**Protein abundance in human ECRF24 endothelial cells (rows 1–276 of 3312)**

ECRF24 is an immortalized human umbilical vein endothelial cell line, used here as a non-cancerous, angiogenesis-relevant comparison to renal carcinoma lines. The cells were grown in serum-containing medium on gelatin, lysed in urea buffer, digested with trypsin and analysed as whole-cell lysate by label-free mass spectrometry.

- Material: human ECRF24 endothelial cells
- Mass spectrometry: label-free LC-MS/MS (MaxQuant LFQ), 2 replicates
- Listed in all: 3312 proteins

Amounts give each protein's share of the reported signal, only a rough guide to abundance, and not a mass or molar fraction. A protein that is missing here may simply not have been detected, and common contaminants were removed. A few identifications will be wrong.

rank	gene	protein name	amount (%)
1	VIM/PRPH/KRT78	Vimentin	5.2
2	ACTB/POTEKP	Actin, cytoplasmic 1	4.4
3	GAPDH	Glyceraldehyde-3-phosphate dehydrogenase	2.1
4	EEF1A1/EEF1A1P5	Elongation factor 1-alpha 1	1.8
5	ANXA2/ANXA2P2	Annexin A2	1.8
6	ENO1	Alpha-enolase	1.5
7	TUBA1B/TUBA4B	Tubulin alpha-1B chain	1.3
8	HSPA8	Heat shock cognate 71 kDa protein	1.2
9	PKM	Pyruvate kinase PKM	1.1
10	TUBB4B	Tubulin beta-4B chain	0.93
11	ALDOA/ALDOB	Fructose-bisphosphate aldolase A	0.88
12	PRDX1	Peroxiredoxin-1	0.85
13	HSP90AB1/HSP90AB3P	Heat shock protein HSP 90-beta	0.83
14	AHNAK/NRIP1	Neuroblast differentiation-associated protein AHNAK	0.83
15	FLNB	Filamin-B	0.82
16	FLNA	Filamin-A	0.81
17	HSP90AA1/HSP90AA2P/HSP90AA5P/…	Heat shock protein HSP 90-alpha	0.73
18	LMNA	Prelamin-A/C	0.71
19	LDHA/LDHAL6A/LDHC	L-lactate dehydrogenase A chain	0.67
20	MYH9/ACIN1/MYH4/…	Myosin-9	0.64
21	EEF2	Elongation factor 2	0.63
22	PPIA/PPIAL4F/PPIAL4C/…	Peptidyl-prolyl cis-trans isomerase A	0.63
23	CFL1	Cofilin-1	0.59
24	HSPA5	Endoplasmic reticulum chaperone BiP	0.58
25	MSN	Moesin	0.57
26	TPI1	Triosephosphate isomerase	0.55
27	PFN1	Profilin-1	0.54
28	TMSB4X	Thymosin beta-4	0.51
29	ACTN4/ACTN3	Alpha-actinin-4	0.48
30	HSPD1	60 kDa heat shock protein, mitochondrial	0.48
31	H2BC5	Histone H2B type 1-D	0.47
32	H2AC14/H2AC12/H2AJ/…	Histone H2A type 1-J	0.46
33	H4C1	Histone H4	0.46
34	EIF4A1	Eukaryotic initiation factor 4A-I	0.46
35	UCHL1	Ubiquitin carboxyl-terminal hydrolase isozyme L1	0.45
36	HNRNPA2B1	Heterogeneous nuclear ribonucleoproteins A2/B1	0.45
37	NCL	Nucleolin	0.43
38	PDIA3	Protein disulfide-isomerase A3	0.43
39	HNRNPA1/HNRNPA1L2	Heterogeneous nuclear ribonucleoprotein A1	0.41
40	PGK1/PGK2	Phosphoglycerate kinase 1	0.41
41	TPM3	Tropomyosin alpha-3 chain	0.4
42	ANXA1	Annexin A1	0.4
43	KRT7	Keratin, type II cytoskeletal 7	0.38
44	CLTC	Clathrin heavy chain 1	0.38
45	YWHAZ	14-3-3 protein zeta/delta	0.37
46	YWHAE	14-3-3 protein epsilon	0.36
47	ACTA1/ACTC1/ACTG2/…	Actin, alpha skeletal muscle	0.35
48	VCP	Transitional endoplasmic reticulum ATPase	0.35
49	CALR	Calreticulin	0.33
50	NPM1	Nucleophosmin	0.33
51	HSP90B1/HSP90B2P	Endoplasmin	0.32
52	PLEC	Plectin	0.32
53	FN1	Fibronectin	0.31
54	WDR1	WD repeat-containing protein 1	0.29
55	LDHB	L-lactate dehydrogenase B chain	0.29
56	KRT18/KRT35	Keratin, type I cytoskeletal 18	0.29
57	RACK1	Small ribosomal subunit protein RACK1	0.28
58	NME2/NME2P1	Nucleoside diphosphate kinase B	0.28
59	P4HB	Protein disulfide-isomerase	0.28
60	TMSB10	Thymosin beta-10	0.26
61	CALM3/CALM2/CALM1/…	Calmodulin-3	0.26
62	TXNDC5	Thioredoxin domain-containing protein 5	0.25
63	EIF5A/EIF5AL1	Eukaryotic translation initiation factor 5A-1	0.25
64	TLN1	Talin-1	0.25
65	TUBB/TUBB8B	Tubulin beta chain	0.25
66	RPL4	Large ribosomal subunit protein uL4	0.24
67	HNRNPK	Heterogeneous nuclear ribonucleoprotein K	0.23
68	RAN	GTP-binding nuclear protein Ran	0.23
69	HSPB1	Heat shock protein beta-1	0.22
70	SPTBN1	Spectrin beta chain, non-erythrocytic 1	0.22
71	TGM2/TGM5	Protein-glutamine gamma-glutamyltransferase 2	0.22
72	RPSA	Small ribosomal subunit protein uS2	0.21
73	HNRNPU	Heterogeneous nuclear ribonucleoprotein U	0.21
74	ATP5F1B	ATP synthase F(1) complex subunit beta, mitochondrial	0.21
75	LGALS1	Galectin-1	0.19
76	HSPA9	Stress-70 protein, mitochondrial	0.19
77	CCT2	T-complex protein 1 subunit beta	0.19
78	PGAM1/PGAM2/PGAM4	Phosphoglycerate mutase 1	0.19
79	TKT	Transketolase	0.19
80	CFH/CFHR3	Complement factor H	0.19
81	ANXA5	Annexin A5	0.19
82	RPL6	Large ribosomal subunit protein eL6	0.18
83	RPLP2	Large ribosomal subunit protein P2	0.18
84	EEF1G	Elongation factor 1-gamma	0.18
85	SPTAN1	Spectrin alpha chain, non-erythrocytic 1	0.18
86	EEF1D	Elongation factor 1-delta	0.18
87	RPS8	Small ribosomal subunit protein eS8	0.17
88	GDI2	Rab GDP dissociation inhibitor beta	0.17
89	HSPA1B/HSPA1A	Heat shock 70 kDa protein 1B	0.17
90	HSPE1	10 kDa heat shock protein, mitochondrial	0.17
91	HNRNPH1	Heterogeneous nuclear ribonucleoprotein H	0.17
92	CCT8	T-complex protein 1 subunit theta	0.17
93	NAP1L1	Nucleosome assembly protein 1-like 1	0.17
94	ATP5F1A	ATP synthase F(1) complex subunit alpha, mitochondrial	0.17
95	THBS1	Thrombospondin-1	0.17
96	CD59	CD59 glycoprotein	0.17
97	FLNC	Filamin-C	0.17
98	CCT3	T-complex protein 1 subunit gamma	0.16
99	HNRNPA3	Heterogeneous nuclear ribonucleoprotein A3	0.16
100	PABPC1/PABPC3/PABPC1L	Polyadenylate-binding protein 1	0.16
101	CLIC1	Chloride intracellular channel protein 1	0.16
102	RPS3A	Small ribosomal subunit protein eS1	0.16
103	PA2G4	Proliferation-associated protein 2G4	0.16
104	GSTP1	Glutathione S-transferase P	0.16
105	FASN	Fatty acid synthase	0.16
106	HNRNPD	Heterogeneous nuclear ribonucleoprotein D0	0.15
107	ENG	Endoglin	0.15
108	C4B	Complement C4-B	0.15
109	RPS3	Small ribosomal subunit protein uS3	0.15
110	SOD1	Superoxide dismutase [Cu-Zn]	0.15
111	DYNC1H1	Cytoplasmic dynein 1 heavy chain 1	0.15
112	RPL7A	Large ribosomal subunit protein eL8	0.15
113	HMGB1/HMGB1P1	High mobility group protein B1	0.15
114	PRDX6	Peroxiredoxin-6	0.15
115	HNRNPC	Heterogeneous nuclear ribonucleoproteins C1/C2	0.14
116	GPI	Glucose-6-phosphate isomerase	0.14
117	SLC25A5/SLC25A31	ADP/ATP translocase 2	0.14
118	PLS3	Plastin-3	0.14
119	STIP1	Stress-induced-phosphoprotein 1	0.14
120	H3C15	Histone H3.2	0.14
121	HNRNPM	Heterogeneous nuclear ribonucleoprotein M	0.14
122	RPS12	Small ribosomal subunit protein eS12	0.14
123	PCBP1/PCBP4	Poly(rC)-binding protein 1	0.14
124	FKBP1A	Peptidyl-prolyl cis-trans isomerase FKBP1A	0.14
125	DDX5	Probable ATP-dependent RNA helicase DDX5	0.14
126	SFPQ	Splicing factor, proline- and glutamine-rich	0.14
127	RPL3/RPL3L	Large ribosomal subunit protein uL3	0.14
128	IQGAP1	Ras GTPase-activating-like protein IQGAP1	0.14
129	RPLP0/RPLP0P6	Large ribosomal subunit protein uL10	0.13
130	VDAC1	Non-selective voltage-gated ion channel VDAC1	0.13
131	RPL7	Large ribosomal subunit protein uL30	0.13
132	RPL5	Large ribosomal subunit protein uL18	0.13
133	ORM1	Alpha-1-acid glycoprotein 1	0.13
134	CCT5	T-complex protein 1 subunit epsilon	0.13
135	KPNB1	Importin subunit beta-1	0.13
136	TCP1	T-complex protein 1 subunit alpha	0.13
137	ACTN1/ACTN2	Alpha-actinin-1	0.13
138	C4BPA	C4b-binding protein alpha chain	0.13
139	RPS27A/UBA52/UBB/…	Ubiquitin-ribosomal protein eS31 fusion protein	0.13
140	HNRNPL	Heterogeneous nuclear ribonucleoprotein L	0.12
141	PRKDC	DNA-dependent protein kinase catalytic subunit	0.12
142	SYNCRIP	Heterogeneous nuclear ribonucleoprotein Q	0.12
143	CP	Ceruloplasmin	0.12
144	RPS2	Small ribosomal subunit protein uS5	0.12
145	MYL6	Myosin light polypeptide 6	0.12
146	CCT7	T-complex protein 1 subunit eta	0.12
147	RPL12	Large ribosomal subunit protein uL11	0.12
148	FSCN1	Fascin	0.12
149	TXNRD1	Thioredoxin reductase 1, cytoplasmic	0.12
150	MDH2	Malate dehydrogenase, mitochondrial	0.12
151	VCL	Vinculin	0.12
152	TPM4	Tropomyosin alpha-4 chain	0.12
153	TUBB6	Tubulin beta-6 chain	0.12
154	HSPA4	Heat shock 70 kDa protein 4	0.12
155	CKAP4	Cytoskeleton-associated protein 4	0.12
156	CCT6A	T-complex protein 1 subunit zeta	0.11
157	TRIM28	Transcription intermediary factor 1-beta	0.11
158	RPL13	Large ribosomal subunit protein eL13	0.11
159	RPL10A	Large ribosomal subunit protein uL1	0.11
160	ARHGDIA	Rho GDP-dissociation inhibitor 1	0.11
161	DHX9	ATP-dependent RNA helicase A	0.11
162	TXN	Thioredoxin	0.11
163	ILF3	Interleukin enhancer-binding factor 3	0.11
164	RPS4X/RPS4Y2	Small ribosomal subunit protein eS4, X isoform	0.11
165	RPL27	Large ribosomal subunit protein eL27	0.11
166	TAGLN2	Transgelin-2	0.11
167	CAP1	Adenylyl cyclase-associated protein 1	0.11
168	CCT4	T-complex protein 1 subunit delta	0.11
169	EPRS1	Bifunctional glutamate/proline--tRNA ligase	0.11
170	YBX1	Y-box-binding protein 1	0.11
171	CANX	Calnexin	0.11
172	CAVIN1	Caveolae-associated protein 1	0.11
173	YWHAQ	14-3-3 protein theta	0.11
174	LMNB1	Lamin-B1	0.11
175	GANAB	Neutral alpha-glucosidase AB	0.11
176	PFKP	ATP-dependent 6-phosphofructokinase, platelet type	0.1
177	TUFM	Elongation factor Tu, mitochondrial	0.1
178	MYOF	Myoferlin	0.1
179	CSRP1	Cysteine and glycine-rich protein 1	0.1
180	VDAC2	Non-selective voltage-gated ion channel VDAC2	0.1
181	GLUD1/GLUD2	Glutamate dehydrogenase 1, mitochondrial	0.1
182	SQSTM1	Sequestosome-1	0.098
183	YWHAB	14-3-3 protein beta/alpha	0.098
184	XRCC5	X-ray repair cross-complementing protein 5	0.098
185	ACLY	ATP-citrate synthase	0.098
186	DDX39A	ATP-dependent RNA helicase DDX39A	0.098
187	PCNA	Proliferating cell nuclear antigen	0.097
188	TUBB8	Tubulin beta-8 chain	0.096
189	PARK7	Parkinson disease protein 7	0.096
190	DDX3X/DDX3Y/DDX4	ATP-dependent RNA helicase DDX3X	0.096
191	H1-2/H1-6/H1-1	Histone H1.2	0.095
192	PTBP1	Polypyrimidine tract-binding protein 1	0.095
193	VAT1	Synaptic vesicle membrane protein VAT-1 homolog	0.095
194	CSE1L	Exportin-2	0.094
195	PEBP1	Phosphatidylethanolamine-binding protein 1	0.094
196	XRCC6	X-ray repair cross-complementing protein 6	0.092
197	RPL18	Large ribosomal subunit protein eL18	0.091
198	CAD	Multifunctional protein CAD	0.091
199	RTN4	Reticulon-4	0.089
200	PPIB	Peptidyl-prolyl cis-trans isomerase B	0.088
201	UBA1	Ubiquitin-like modifier-activating enzyme 1	0.087
202	TUBB2A	Tubulin beta-2A chain	0.087
203	RPL8	Large ribosomal subunit protein uL2	0.087
204	NES	Nestin	0.086
205	HADHA	Trifunctional enzyme subunit alpha, mitochondrial	0.085
206	RPS18	Small ribosomal subunit protein uS13	0.085
207	RPS9	Small ribosomal subunit protein uS4	0.084
208	EIF4G1	Eukaryotic translation initiation factor 4 gamma 1	0.083
209	PSMD2	26S proteasome non-ATPase regulatory subunit 2	0.083
210	TUBA1C	Tubulin alpha-1C chain	0.083
211	PECAM1	Platelet endothelial cell adhesion molecule	0.083
212	RPS11	Small ribosomal subunit protein uS17	0.083
213	ATP1A1/ATP1A3/ATP1A2/…	Sodium/potassium-transporting ATPase subunit alpha-1	0.082
214	KHSRP	Far upstream element-binding protein 2	0.082
215	RCN1	Reticulocalbin-1	0.082
216	CAPZA1	F-actin-capping protein subunit alpha-1	0.081
217	ZYX	Zyxin	0.081
218	COPA	Coatomer subunit alpha	0.08
219	EEF1B2	Elongation factor 1-beta	0.08
220	ITGB1	Integrin beta-1	0.08
221	TALDO1	Transaldolase	0.08
222	RHOA	Transforming protein RhoA	0.079
223	MATR3	Matrin-3	0.079
224	CAPZB	F-actin-capping protein subunit beta	0.079
225	RPS6	Small ribosomal subunit protein eS6	0.078
226	FABP5/FABP5P3	Fatty acid-binding protein 5	0.078
227	SET	Protein SET	0.078
228	G6PD	Glucose-6-phosphate 1-dehydrogenase	0.078
229	PDIA6	Protein disulfide-isomerase A6	0.078
230	RPL17	Large ribosomal subunit protein uL22	0.077
231	FUS	RNA-binding protein FUS	0.076
232	RPS13	Small ribosomal subunit protein uS15	0.076
233	PTGES3	Prostaglandin E synthase 3	0.076
234	NONO	Non-POU domain-containing octamer-binding protein	0.076
235	HINT1	Adenosine 5'-monophosphoramidase HINT1	0.076
236	CD9	CD9 antigen	0.075
237	AHCY	Adenosylhomocysteinase	0.075
238	CAPN2	Calpain-2 catalytic subunit	0.075
239	EHD1	EH domain-containing protein 1	0.074
240	G3BP1	Ras GTPase-activating protein-binding protein 1	0.074
241	PRKCSH	Glucosidase 2 subunit beta	0.074
242	ACTR3/ACTR3B/ACTR3C	Actin-related protein 3	0.073
243	CCN1	CCN family member 1	0.073
244	ACAD9	Complex I assembly factor ACAD9, mitochondrial	0.073
245	DSTN	Destrin	0.073
246	LRPPRC	Leucine-rich PPR motif-containing protein, mitochondrial	0.073
247	PCBP2/PCBP3	Poly(rC)-binding protein 2	0.072
248	ARHGDIB	Rho GDP-dissociation inhibitor 2	0.072
249	RPL23A	Large ribosomal subunit protein uL23	0.072
250	SERPINE1	Plasminogen activator inhibitor 1	0.071
251	EIF2S3/EIF2S3B	Eukaryotic translation initiation factor 2 subunit 3	0.071
252	NAMPT	Nicotinamide phosphoribosyltransferase	0.071
253	PRPF19	Pre-mRNA-processing factor 19	0.071
254	IMPDH2	Inosine-5'-monophosphate dehydrogenase 2	0.071
255	SND1	Staphylococcal nuclease domain-containing protein 1	0.071
256	MAPRE1	Microtubule-associated protein RP/EB family member 1	0.071
257	RPL30	Large ribosomal subunit protein eL30	0.07
258	AKAP12	A-kinase anchor protein 12	0.07
259	AARS1	Alanine--tRNA ligase, cytoplasmic	0.07
260	ANXA6	Annexin A6	0.07
261	ARF1/ARF3	ADP-ribosylation factor 1	0.07
262	EFTUD2	116 kDa U5 small nuclear ribonucleoprotein component	0.07
263	RPS19	Small ribosomal subunit protein eS19	0.069
264	PAICS	Bifunctional phosphoribosylaminoimidazole carboxylase/phosphoribosylaminoimidazole succinocarboxamide synthetase	0.069
265	FKBP4	Peptidyl-prolyl cis-trans isomerase FKBP4	0.069
266	PRDX3	Thioredoxin-dependent peroxide reductase, mitochondrial	0.069
267	YBX3/YBX2	Y-box-binding protein 3	0.069
268	CALU	Calumenin	0.069
269	CLIC4	Chloride intracellular channel protein 4	0.069
270	EIF3A	Eukaryotic translation initiation factor 3 subunit A	0.069
271	GFPT1	Glutamine--fructose-6-phosphate aminotransferase [isomerizing] 1	0.068
272	HMGA1	High mobility group protein HMG-I/HMG-Y	0.067
273	SLC3A2	Amino acid transporter heavy chain SLC3A2	0.067
274	SDCBP	Syntenin-1	0.067
275	MDH1	Malate dehydrogenase, cytoplasmic	0.067
276	H2BC17	Histone H2B type 1-O	0.067

Vimentin, actin, annexin A2 and the filamins A and B rank near the top, consistent with a cytoskeleton-rich cell. Thymosin beta-4 and the haematopoietic and endothelial Rho GDP-dissociation inhibitor ARHGDIB are also detected. The epithelial keratin 7 ranks among the most abundant proteins, while classic endothelial markers such as PECAM1 or von Willebrand factor are not among them, so the endothelial character of the line is not evident from these data.